Bos taurus SNAP91, Clathrin coat assembly protein AP180 [A0AAA9SEM0]

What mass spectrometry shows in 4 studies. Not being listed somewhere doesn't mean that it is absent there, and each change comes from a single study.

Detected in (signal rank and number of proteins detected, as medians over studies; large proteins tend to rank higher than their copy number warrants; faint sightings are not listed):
cerebral cortex  #160 of 1200 (1 study)
arcuate nucleus  #600 of 4300 (1 study)
vitreous humor  #660 of 1200 (1 study)
anterior pituitary  #1500 of 3800 (1 study)